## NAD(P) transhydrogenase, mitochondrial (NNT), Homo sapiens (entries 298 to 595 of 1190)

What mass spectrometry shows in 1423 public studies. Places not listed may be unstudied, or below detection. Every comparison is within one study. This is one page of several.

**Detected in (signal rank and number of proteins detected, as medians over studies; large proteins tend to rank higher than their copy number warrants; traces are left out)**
- meningioma  #320 of 1600 (2 studies, 200 to 430)
- iPSC-derived astrocytes  #650 of 6800 (4 studies, 140 to 850)
- brainstem  #500 of 4000 (1 study)
- MV4-11 cells  #630 of 6300 (6 studies, 390 to 1200)
- bone marrow  #500 of 3800 (2 studies, 320 to 670)
- colon mucosa  #490 of 3700 (4 studies, 370 to 820)
- monocyte-derived macrophages  #500 of 3900 (10 studies, middle half 390 to 720)
- ALL-SIL cells  #460 of 3300 (1 study)
- pancreatic tumor epithelium  #460 of 3200 (1 study)
- CD3+ T cells  #450 of 3100 (1 study)
- SW1990 cells  #680 of 7000 (1 study)
- bone marrow stromal stem cells  #500 of 3700 (1 study)
- KM12SM cells  #670 of 6700 (1 study)
- naive B cells  #470 of 3300 (2 studies, 280 to 670)
- ERα-CALUX cells  #570 of 4700 (1 study)
- embryoid bodies  #710 of 7200 (1 study)
- HFE145 cells  #410 of 2400 (1 study)
- midbrain organoids  #560 of 4400 (2 studies, 180 to 940)
- neurons  #640 of 5800 (1 study)
- tumor pericytes  #630 of 5600 (1 study)
- JeKo-1 cells  #640 of 5500 (1 study)
- iPSC-derived dopaminergic neurons  #800 of 8800 (1 study)
- Ishikawa cells  #630 of 5400 (2 studies, 300 to 960)
- 293T cells (Homo sapiens with Severe acute respiratory syndrome coronavirus 2)  #750 of 7600 (1 study)
- Calu-3 cells (Homo sapiens with Severe acute respiratory syndrome coronavirus 2)  #740 of 7400 (4 studies, 190 to 1300)
- ovarian carcinoma  #580 of 4400 (1 study)
- mobilized peripheral blood CD34+ cells  #790 of 8300 (1 study)
- umbilical cord blood  #410 of 2200 (1 study)
- SNU-387 cells  #690 of 6300 (2 studies, 580 to 810)
- HAP1 cells  #740 of 7000 (12 studies, middle half 240 to 920)
- regulatory T cells  #490 of 3100 (1 study)
- MDA-MB-468 cells  #690 of 6200 (4 studies, 240 to 1000)
- placenta barrier model  #740 of 7000 (1 study)
- honeycomb cyst airway  #530 of 3500 (1 study)
- liver metastasis  #750 of 7000 (1 study)
- conventional CD4+ T cells  #490 of 3000 (1 study)
- intermediate monocytes  #580 of 4100 (1 study)
- Calu-3 cells  #770 of 7400 (2 studies, 260 to 1300)
- small intestine epithelium  #270 of 890 (1 study)
- CD8+ CAR-T cells  #720 of 6400 (1 study)
- fibroblasts  #690 of 5700 (6 studies, 260 to 1200)
- adrenal medulla  #450 of 2400 (1 study)
- colorectal cancer organoids  #720 of 6200 (3 studies, 360 to 1000)
- diffuse intrinsic pontine glioma cells  #460 of 2600 (1 study)
- microglia  #780 of 7200 (1 study)
- bone marrow leukemic blasts  #430 of 2200 (1 study)
- olfactory neuroepithelial cells  #500 of 2900 (1 study)
- NCM460 cells  #340 of 1300 (1 study)
- cerebral organoids  #720 of 6100 (7 studies, 200 to 2200)
- AC16 cells (Homo sapiens with Severe acute respiratory syndrome coronavirus 2)  #610 of 4400 (1 study)
- SH-SY5Y cells  #780 of 7100 (15 studies, middle half 520 to 1200)
- thoracic aorta  #770 of 6800 (1 study)
- SK-N-SH cells  #540 of 3300 (1 study)
- bone marrow mesenchymal stromal cells  #660 of 4800 (2 studies, 490 to 820)
- GP2d cells  #740 of 6200 (1 study)
- frontal cortex  #560 of 3500 (6 studies, 270 to 2100)
- retina  #610 of 4100 (2 studies, 240 to 980)
- entorhinal cortex  #660 of 4800 (1 study)
- lung adenocarcinoma cells  #810 of 7100 (2 studies, 660 to 970)
- gastric cancer cell lines  #830 of 7500 (1 study)
- epithelium overlying fibroblastic foci  #480 of 2500 (1 study)
- HPAC cells  #480 of 2400 (3 studies, 190 to 670)
- double-positive cells  #740 of 5800 (1 study)
- ARPE-19 cells  #790 of 6600 (2 studies, 420 to 1200)
- lung tumor  #670 of 4700 (5 studies, 320 to 860)
- macrophages  #590 of 3600 (2 studies, 360 to 820)
- ReN-derived astrocytes  #470 of 2300 (1 study)
- BxPC-3 cells  #570 of 3300 (3 studies, 560 to 1100)
- colon organoids  #720 of 5400 (2 studies, 270 to 1200)
- Caco-2 cells (Homo sapiens with Severe acute respiratory syndrome coronavirus 2)  #700 of 5100 (4 studies, 320 to 930)
- HFF cells infected with parasites (Toxoplasma gondii with Homo sapiens)  #620 of 4000 (1 study)
- MDA-MB-231 cells  #670 of 4600 (36 studies, middle half 460 to 1100)
- granulosa cells  #620 of 4000 (4 studies, 460 to 1100)
- cancer cell lines  #820 of 6900 (2 studies, 410 to 1200)
- neuroblastoma cells  #620 of 3800 (1 study)
- MD55A3 cells  #870 of 7700 (1 study)
- olfactory bulb  #550 of 3000 (2 studies, 420 to 680)
- CHLA-266 cells  #520 of 2700 (1 study)
- cultured breast cell line  #840 of 6900 (1 study)
- RT-112 cells  #510 of 2600 (1 study)
- Purkinje cells  #590 of 3400 (1 study)
- neuroepithelial stem cells  #580 of 3200 (1 study)
- thyroid  #460 of 2100 (2 studies, 180 to 740)
- brainstem organoids  #560 of 3000 (1 study)
- CaOV3 cells  #720 of 5000 (1 study)
- Tig120 fibroblasts  #600 of 3500 (1 study)
- MCF10A cells  #770 of 5600 (9 studies, middle half 740 to 930)
- white matter  #460 of 2000 (6 studies, 84 to 920)
- lung endothelial cells  #950 of 8500 (1 study)
- RPMI-8226 cells  #720 of 4900 (3 studies, 92 to 810)
- UT-7 cells  #790 of 5900 (1 study)
- Huh1 cells  #790 of 5900 (2 studies, 530 to 1100)
- MNT-1 cells  #790 of 5800 (2 studies, 620 to 960)
- monocyte-derived dendritic cells  #480 of 2100 (1 study)
- glioblastoma  #610 of 3400 (8 studies, middle half 410 to 720)
- CHME3 cells  #640 of 3800 (1 study)
- imBMEP-A cells  #620 of 3500 (1 study)
- sonicate fluid  #550 of 2700 (1 study)
- CD4+ CAR-T cells  #750 of 5100 (1 study)
- U251 cells  #770 of 5400 (3 studies, 750 to 1500)
- endothelial colony forming cells  #970 of 8300 (1 study)
- skin fibroblasts  #680 of 4100 (9 studies, middle half 610 to 1100)
- T24 cells  #810 of 5700 (3 studies, 310 to 1600)
- B cells  #580 of 2900 (3 studies, 120 to 1400)
- induced hepatocytes  #820 of 5900 (1 study)
- lentoid bodies  #1000 of 8700 (1 study)
- SK-BR-3 cells  #810 of 5600 (1 study)
- dorsolateral prefrontal cortex  #580 of 2800 (1 study)
- CA1 region of hippocampus  #790 of 5300 (1 study)
- induced regulatory T cells  #640 of 3500 (1 study)
- pancreatic tumor  #780 of 5100 (4 studies, 280 to 1100)
- cardiac endothelial cells  #1000 of 8400 (1 study)
- MOLT-16 cells  #640 of 3400 (1 study)
- pluripotent stem cell-derived neurons  #700 of 4100 (1 study)
- PEO1 cells  #880 of 6300 (1 study)
- kidney endothelial cells  #1000 of 8500 (1 study)
- iPSC-derived podocytes  #650 of 3400 (1 study)
- fibroblastic foci  #580 of 2700 (1 study)
- colon  #740 of 4300 (9 studies, middle half 560 to 940)
- SK-N-SH cells (Homo sapiens with West Nile virus)  #640 of 3200 (1 study)
- ileum  #670 of 3500 (1 study)
- myotubes  #570 of 2500 (3 studies, 34 to 840)
- HCCLM3 cells  #860 of 5800 (1 study)
- KGN cells  #720 of 4100 (3 studies, 700 to 1900)
- HSB-2 cells  #650 of 3300 (1 study)
- transplanted colon organoids  #780 of 4700 (1 study)
- HUVEC  #880 of 6000 (7 studies, 480 to 1600)
- patient-derived glioblastoma cells  #730 of 4100 (1 study)
- foreskin fibroblasts  #620 of 3000 (3 studies, 230 to 1200)
- 293T cells  #840 of 5400 (2 studies, 710 to 960)
- terminal ileum  #440 of 1500 (1 study)
- blood outgrowth endothelial cells  #1000 of 8300 (1 study)
- trophectoderm stem cells  #630 of 3000 (1 study)
- perirhinal cortex  #800 of 4900 (1 study)
- Huh7 cells  #970 of 7100 (10 studies, middle half 570 to 1300)
- breast  #880 of 5900 (3 studies, 540 to 1200)
- amniotic fluid cells  #540 of 2200 (2 studies, 220 to 870)
- SK-N-SH cells (Homo sapiens with Japanese encephalitis virus)  #650 of 3200 (1 study)
- pheochromocytoma cells  #700 of 3600 (1 study)
- MOLM-13 cells  #800 of 4800 (4 studies, 280 to 1200)
- distal colon  #460 of 1600 (1 study)
- proximal colon  #460 of 1600 (1 study)
- OPM-2 cells  #1000 of 8100 (1 study)
- breast cell lines  #560 of 2300 (1 study)
- vertebra  #880 of 5700 (1 study)
- P12-ICHIKAWA cells  #670 of 3300 (1 study)
- sensorimotor cortex  #660 of 3200 (1 study)
- iPSC-derived endothelial cells  #960 of 6700 (1 study)
- patient-derived tumoroids  #950 of 6600 (1 study)
- podocytes  #600 of 2700 (2 studies, 600 to 610)
- urothelial cells (Homo sapiens with BK polyomavirus)  #1000 of 7500 (1 study)
- mitral valve  #640 of 3000 (1 study)
- mesenchymal stem cells  #820 of 4800 (4 studies, 560 to 1800)
- oral squamous cell carcinoma tissue  #490 of 1700 (1 study)
- SET-2 cells  #920 of 5900 (1 study)
- QBI-293 cells  #1000 of 7000 (1 study)
- exocrine pancreas  #910 of 5800 (2 studies, 800 to 1000)
- GAMG cells  #1000 of 7000 (2 studies, 990 to 1000)
- CD8+ T cells  #620 of 2600 (3 studies, 360 to 820)
- T47D cells  #780 of 4300 (8 studies, middle half 350 to 840)
- liver endothelial cells  #1100 of 8400 (1 study)
- testicular peritubular cells  #610 of 2600 (2 studies, 480 to 740)
- hTERT RPE-1 cells  #1000 of 7100 (3 studies, 300 to 1900)
- meninges  #640 of 2800 (2 studies, 120 to 1200)
- mammary xenograft tumor (Homo sapiens with Mus musculus)  #1100 of 8100 (1 study)
- LP-1 cells  #1100 of 8100 (1 study)
- high-grade glioma  #720 of 3500 (2 studies, 590 to 840)
- dermal fibroblasts  #900 of 5300 (10 studies, middle half 760 to 1200)
- HEK293 Flp-In cells  #1100 of 8400 (1 study)
- NUGC cells  #580 of 2200 (1 study)
- Caco-2 cells  #860 of 4900 (6 studies, 610 to 3200)
- HPB-ALL cells  #700 of 3200 (1 study)
- urothelial cells  #1100 of 7500 (1 study)
- colorectal tumor  #790 of 4000 (5 studies, 560 to 1000)
- T-REx-293 cells  #1000 of 7100 (2 studies, 720 to 1400)
- HEL92.1.7 cells  #950 of 5800 (1 study)
- SU.86.86 cells  #1100 of 7900 (1 study)
- NBL-S cells  #780 of 3900 (1 study)
- bone marrow stromal cells  #670 of 2800 (2 studies, 520 to 810)
- tumor-associated macrophages  #860 of 4700 (2 studies, 580 to 1100)
- sputum  #640 of 2600 (1 study)
- middle temporal gyrus  #720 of 3200 (1 study)
- endothelial cells  #650 of 2700 (2 studies, 640 to 670)
- neural stem cells  #1200 of 8400 (2 studies, 1100 to 1200)
- 1321N1 cells  #1300 of 11000 (1 study)
- HCC1937 cells  #820 of 4100 (1 study)
- T cells  #790 of 3700 (7 studies, 540 to 1400)
- luminal progenitor cells  #990 of 5800 (1 study)
- kidney organoids  #840 of 4200 (1 study)
- KURAMOCHI cells  #930 of 5100 (1 study)
- NLF cells  #780 of 3600 (1 study)
- HMy2.C1R cells  #1100 of 7700 (1 study)
- IMR-90 cells  #1100 of 7500 (1 study)
- cerebral thrombus  #300 of 530 (1 study)
- hepatic progenitor cells  #760 of 3400 (1 study)
- A549 cells (Homo sapiens with Simian adenovirus Y25 with Severe acute respiratory syndrome coronavirus 2)  #1000 of 6400 (1 study)
- lung  #830 of 4000 (8 studies, middle half 480 to 1200)
- HEK293 cells  #1000 of 5700 (50 studies, middle half 740 to 1300)
- pancreatic duct-like organoids  #940 of 5200 (2 studies, 430 to 1500)
- vertebra bone marrow  #970 of 5400 (1 study)
- HepG2 cells  #1000 of 5800 (21 studies, middle half 810 to 1300)
- MEG-01 cells  #1100 of 7300 (2 studies, 630 to 1600)
- Jurkat cells  #1000 of 6200 (17 studies, middle half 870 to 1200)
- U2OS cells  #920 of 4800 (20 studies, middle half 630 to 1300)
- aortic endothelial cells  #1000 of 6100 (2 studies, 870 to 1200)
- Patu-T cells  #700 of 2800 (1 study)
- iPSC-derived myoblasts  #1000 of 5700 (1 study)
- DU145 cells  #1000 of 6200 (2 studies, 810 to 1300)
- brain endothelial cells  #1200 of 8500 (1 study)
- CD8+ T cell clones  #720 of 2800 (1 study)
- jejunal mucosa  #1100 of 6400 (1 study)
- placental villi (Homo sapiens with Zika virus)  #760 of 3200 (1 study)
- Ramos cells  #900 of 4500 (5 studies, 470 to 1200)
- SW1710 cells  #680 of 2500 (1 study)
- colon submucosa/wall  #740 of 3000 (1 study)
- K562 cells  #1000 of 5900 (23 studies, middle half 830 to 1300)
- pelvis bone marrow  #1000 of 5500 (1 study)
- pelvis  #1000 of 5400 (1 study)
- SU-DIPGXIII cells  #700 of 2600 (1 study)
- T2 cells  #940 of 4700 (1 study)
- AsPC-1 cells  #870 of 4000 (3 studies, 530 to 1600)
- blood neutrophils  #810 of 3500 (10 studies, middle half 680 to 1000)
- low-density neutrophils  #780 of 3200 (1 study)
- RD cells  #1200 of 7700 (2 studies, 630 to 1800)
- pancreatic ductal adenocarcinoma cells  #520 of 1400 (1 study)
- WI-38 cells  #700 of 2500 (1 study)
- intrahepatic cholangiocarcinoma cell lines  #720 of 2700 (1 study)
- mature monocyte-derived dendritic cells  #860 of 3800 (1 study)
- LN-229 cells  #620 of 2000 (2 studies, 220 to 1000)
- dermal lymphatic endothelial cells  #950 of 4600 (1 study)
- thymus  #770 of 3100 (1 study)
- coronary artery smooth muscle cells  #840 of 3600 (2 studies, 740 to 940)
- HFFF-TERT fibroblasts (Homo sapiens with human cytomegalovirus)  #1100 of 5800 (1 study)
- iPSC-derived cortical neurons  #1000 of 5500 (2 studies, 200 to 1900)
- pancreatic cancer cells  #1000 of 5100 (2 studies, 210 to 1800)
- HCA2 fibroblasts  #620 of 2000 (1 study)
- KM12 cells  #1000 of 5500 (2 studies, 400 to 1700)
- HPNE cells  #990 of 4900 (1 study)
- H292 cells  #580 of 1700 (1 study)
- intestinal organoid monolayers (Homo sapiens with microbial community)  #1100 of 6300 (1 study)
- frontal lobe  #770 of 3000 (1 study)
- pancreatic stellate cells  #930 of 4200 (1 study)
- HEL cells  #1100 of 5500 (1 study)
- prostate cancer organoids  #1200 of 7100 (1 study)
- monocyte-derived mature dendritic cells (Homo sapiens with Human alphaherpesvirus 1)  #900 of 3900 (1 study)
- skin  #840 of 3400 (9 studies, middle half 680 to 1100)
- SK-MEL-239 cells  #990 of 4700 (1 study)
- brain organoids (Homo sapiens with Oropouche virus)  #1100 of 5200 (1 study)
- LNCaP-abl cells  #630 of 1900 (1 study)
- monocyte-derived mature dendritic cells (Homo sapiens with Human alphaherpesvirus 2)  #910 of 3900 (1 study)
- brain microvascular endothelial cells  #1000 of 4900 (5 studies, 940 to 1300)
- synovial fibroblasts  #940 of 4100 (2 studies, 450 to 1400)
- A431 cells  #1200 of 6200 (4 studies, 930 to 1500)
- HEK293A cells  #980 of 4400 (1 study)
- blood  #860 of 3400 (1 study)
- BPH1 cells  #590 of 1600 (1 study)
- neutrophils  #820 of 3100 (4 studies, 620 to 1200)
- activated CD4+ T cells  #870 of 3400 (1 study)
- BE(2)-C cells  #1100 of 5400 (2 studies, 700 to 1500)
- Expi293F cells  #870 of 3400 (1 study)
- monocyte-derived mature dendritic cells  #930 of 3900 (1 study)
- LUHMES cells  #1000 of 4700 (2 studies, 770 to 1300)
- SiHa cells (Homo sapiens with Human papillomavirus type 16)  #940 of 3900 (1 study)
- glomeruli  #950 of 4000 (2 studies, 920 to 980)
- HEK293T cells  #1100 of 5300 (43 studies, middle half 690 to 1700)
- CCRF-CEM cells  #910 of 3600 (1 study)
- subcutaneous adipose tissue  #840 of 3100 (4 studies, 310 to 1400)
- ventricular zone  #770 of 2600 (1 study)
- intestinal epithelial cell monolayers  #1100 of 5500 (1 study)
- IMR-32 cells  #870 of 3200 (1 study)
- tonsil  #1100 of 5000 (1 study)
- placental villi  #880 of 3200 (1 study)
- femoral artery  #940 of 3600 (1 study)
- pancreatic islets  #1100 of 4700 (3 studies, 170 to 1800)
- SUIT-2 cells  #750 of 2300 (2 studies, 730 to 770)
- SEM cells  #1400 of 8100 (1 study)
- SCaBER cells  #1200 of 5400 (1 study)
- SK-N-BE(2)-C cells  #1100 of 4700 (1 study)
- cortical neurons  #740 of 2200 (1 study)
- AC16 cells  #1300 of 6500 (2 studies, 1000 to 1500)
- triple-negative breast cancer cells  #760 of 2300 (1 study)
- OVCAR-8 cells  #1200 of 6000 (3 studies, 1000 to 1300)
- RPTEC/TERT1 cells  #930 of 3300 (2 studies, 890 to 960)
- BJ-5ta cells  #1300 of 6400 (1 study)
- mature monocyte-derived dendritic cells (Homo sapiens with human herpesvirus 1)  #990 of 3800 (1 study)
- mature monocyte-derived dendritic cells (Homo sapiens with human herpesvirus 2)  #1000 of 3800 (1 study)
- organotypic epidermis  #1300 of 6700 (1 study)
- SUP-T1 cells  #840 of 2700 (2 studies, 680 to 1000)
- Panc-1 cells  #1200 of 5600 (8 studies, middle half 970 to 1500)
- iPSC-derived midbrain dopaminergic neurons  #1300 of 6800 (2 studies, 780 to 1900)
- C3A cells  #960 of 3400 (1 study)
- 1411H cells  #750 of 2100 (1 study)
- VL-17A cells  #1300 of 6100 (1 study)
- choroid plexus organoids  #1300 of 6300 (1 study)
- RPE1 cells  #1000 of 3800 (4 studies, 620 to 1600)
- HepAD38 cells  #1100 of 4400 (1 study)
- PSN1 cells  #1600 of 8900 (1 study)
- exocrine pancreas parenchyma  #830 of 2500 (1 study)